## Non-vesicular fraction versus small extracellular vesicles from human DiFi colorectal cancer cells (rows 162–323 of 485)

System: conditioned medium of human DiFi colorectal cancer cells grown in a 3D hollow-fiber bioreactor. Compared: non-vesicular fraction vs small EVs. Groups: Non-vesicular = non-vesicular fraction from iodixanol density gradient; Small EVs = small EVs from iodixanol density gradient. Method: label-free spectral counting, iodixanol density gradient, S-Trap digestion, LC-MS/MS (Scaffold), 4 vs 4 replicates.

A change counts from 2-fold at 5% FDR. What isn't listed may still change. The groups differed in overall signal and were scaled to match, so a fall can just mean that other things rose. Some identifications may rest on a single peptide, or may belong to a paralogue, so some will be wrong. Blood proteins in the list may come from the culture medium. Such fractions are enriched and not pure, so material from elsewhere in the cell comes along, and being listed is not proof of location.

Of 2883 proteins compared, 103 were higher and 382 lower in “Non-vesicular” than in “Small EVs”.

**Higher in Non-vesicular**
OLFM4: 4.3×, 4/4 agree; GGH: 4.1×, 4/4 agree; NME2: 4×, 4/4 agree; TXNRD1: 3.8×, 4/4 agree; H2BC4: 3.8×, 4/4 agree; H4C1: 3.7×, 4/4 agree; NME1: 3.5×, 4/4 agree; HEXA: 3.5×, 4/4 agree; CTSD: 3.3×, 4/4 agree.
H2BC21: 3.2×, 4/4 agree; FLNA: 2.9×, 4/4 agree; TRYP: 2.5×, 4/4 agree; ACTN1: 2.2×, 4/4 agree; EEF1G: 2×, 4/4 agree.

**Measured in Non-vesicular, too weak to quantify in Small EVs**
RPL13A: 4/4 replicates; RPS8: 4/4 replicates; SRP9: 4/4 replicates; SRPK2: 4/4 replicates; PLBD1: 4/4 replicates; DKC1: 4/4 replicates; CLSTN1: 4/4 replicates; PLOD3: 4/4 replicates; PRPF8: 4/4 replicates.

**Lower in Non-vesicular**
CEMIP2: 14×, 4/4 agree; CLDN1: 13×, 4/4 agree; SLC29A1: 13×, 4/4 agree; PLCB3: 13×, 4/4 agree; AP2B1: 13×, 4/4 agree; SLC1A5: 13×, 4/4 agree; EGFR: 12×, 4/4 agree; ADAM9: 12×, 4/4 agree; EZR: 12×, 4/4 agree; ARF4: 11×, 4/4 agree; SDCBP2: 11×, 4/4 agree; ATP1B1: 11×, 4/4 agree; TJP2: 11×, 4/4 agree; ATP1B3: 11×, 4/4 agree; RPS27A: 11×, 4/4 agree; ACTBL2: 10×, 4/4 agree; EPCAM: 10×, 4/4 agree; TSPAN6: 9.5×, 4/4 agree.
AP2A1: 9.2×, 4/4 agree; LDHA: 9.1×, 4/4 agree; AHCY: 9×, 4/4 agree; NCSTN: 9×, 4/4 agree; CD46: 8.9×, 4/4 agree; TSPAN14: 8.9×, 4/4 agree; CD55: 8.8×, 4/4 agree; SLC7A1: 8.7×, 4/4 agree; TTYH3: 8.6×, 4/4 agree; HPCAL1: 7.9×, 4/4 agree; SLC2A1: 7.8×, 4/4 agree; PLPP2: 7.6×, 4/4 agree; NPC1: 7.6×, 4/4 agree; CD59: 7×, 4/4 agree; ATRN: 7×, 4/4 agree; LNPEP: 6.9×, 4/4 agree; CDH17: 6.5×, 4/4 agree; HSPA5: 6.3×, 4/4 agree.
RAB13: 6.2×, 4/4 agree; CEACAM1: 6×, 4/4 agree; MINK1: 5.9×, 4/4 agree; POTEE: 5.9×, 4/4 agree; CD9: 5.5×, 4/4 agree; TM9SF2: 5.4×, 4/4 agree; IDH1: 5.4×, 4/4 agree; EEF1A1: 5.3×, 4/4 agree; ACTB: 5.1×, 4/4 agree; CLDN3: 4.9×, 4/4 agree; CD151: 4.8×, 4/4 agree; ANXA4: 4.5×, 4/4 agree; ALDOA: 4.1×, 4/4 agree; PDCD6: 4.1×, 4/4 agree; VIL1: 4×, 4/4 agree; ST14: 4×, 4/4 agree; PRDX1: 3.9×, 4/4 agree; CD81: 3.5×, 4/4 agree.
MYH9: 3.4×, 4/4 agree; FABP1: 3.2×, 4/4 agree; PPIA: 3.1×, 4/4 agree; LDHB: 3.1×, 4/4 agree; PAICS: 3.1×, 4/4 agree; TNIK: 2.8×, 4/4 agree; ANXA2: 2.8×, 4/4 agree; CPNE3: 2.6×, 4/4 agree; LANCL2: 2.4×, 4/4 agree.

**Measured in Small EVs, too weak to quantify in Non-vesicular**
PGK1: 4/4 replicates; MYO1B: 4/4 replicates; CYFIP1: 4/4 replicates; CDCP1: 4/4 replicates; PTPRA: 4/4 replicates; ALDH1A1: 4/4 replicates; ARRDC1: 4/4 replicates; LYN: 4/4 replicates.
RHOC: 4/4 replicates; ANXA13: 4/4 replicates; FASN: 4/4 replicates; DMD: 4/4 replicates; EPB41L2: 4/4 replicates; FERMT1: 4/4 replicates; SLC1A4: 4/4 replicates; YWHAG: 4/4 replicates.
ATP2B1: 4/4 replicates; NDRG1: 4/4 replicates; GNAI1: 4/4 replicates; SNTB1: 4/4 replicates; ADGRE5: 4/4 replicates; EPS8: 4/4 replicates; GIPC1: 4/4 replicates; EPHB4: 4/4 replicates.
PLXNB1: 4/4 replicates; RAP2B: 4/4 replicates; TUBB: 4/4 replicates; SLC16A1: 4/4 replicates; YWHAQ: 4/4 replicates; TXNIP: 4/4 replicates; CDC42: 4/4 replicates; CAPN7: 4/4 replicates.
ATP2B4: 4/4 replicates; ANXA6: 4/4 replicates; PKP2: 4/4 replicates; TUBB4B: 4/4 replicates; GPA33: 4/4 replicates; NCKAP1: 4/4 replicates; FAM171A1: 4/4 replicates; PPP1CA: 4/4 replicates.
IGF1R: 4/4 replicates; RAP2A: 4/4 replicates; RALA: 4/4 replicates; RALB: 4/4 replicates; SRC: 4/4 replicates; PPP1CB: 4/4 replicates; CXADR: 4/4 replicates; PPP1CC: 4/4 replicates.
RAB7A: 4/4 replicates; TSG101: 4/4 replicates; VAV3: 4/4 replicates; JAK1: 4/4 replicates; CD44: 4/4 replicates; RAC1: 4/4 replicates; RAP1B: 4/4 replicates; PKP4: 4/4 replicates.
LIN7C: 4/4 replicates; VCP: 4/4 replicates; CTNNB1: 4/4 replicates; TUBA1B: 4/4 replicates; FARP2: 4/4 replicates; BAIAP2: 4/4 replicates; FLOT2: 4/4 replicates; RAP2C: 4/4 replicates.
YWHAH: 4/4 replicates; RHBDF2: 4/4 replicates; MVB12B: 4/4 replicates; SFN: 4/4 replicates; NIBAN2: 4/4 replicates; VPS4B: 4/4 replicates; CFL1: 4/4 replicates; EPB41L4B: 4/4 replicates.
DIP2A: 4/4 replicates; FLOT1: 4/4 replicates; PLXNA2: 4/4 replicates; RRAS: 4/4 replicates.